**Drosophila melanogaster Dmel\CG11858, Peptidyl-prolyl cis-trans isomerase**

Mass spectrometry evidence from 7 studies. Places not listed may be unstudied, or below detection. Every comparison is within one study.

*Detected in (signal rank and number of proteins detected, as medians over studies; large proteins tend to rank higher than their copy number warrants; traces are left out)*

- prepupa: rank 2700 of 6900 (1 study)
- testis: rank 2700 of 5700 (1 study)
- S2R+ cells: rank 2900 of 4300 (1 study)

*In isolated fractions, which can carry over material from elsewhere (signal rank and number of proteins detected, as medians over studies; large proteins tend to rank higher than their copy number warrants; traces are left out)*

- L2-4 cells, soluble nuclear extract: rank 480 of 3800 (1 study)
- L2-4 cells, chromatin: rank 580 of 3400 (1 study)

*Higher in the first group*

- Drosophila S2R+ cells | Fl(2)d knockdown vs lacZ control knockdown | 1.6x (n=4)

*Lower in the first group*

- fat body of third instar Drosophila melanogaster larvae | POLγ exonuclease-deficient mtDNA mutator vs tamas wild-type control | 1.6x (n=4)
- dissected guts of adult female Drosophila melanogaster | P. entomophila infection (16 h) vs uninfected | 1.5x (n=5)

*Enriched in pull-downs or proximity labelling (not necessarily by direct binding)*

- nucleic acid affinity pull-downs from lysates of whole Drosophila melanogaster flies | double-stranded ISD vs single-stranded ISD DNA | quantified only in dsISD DNA (n=3)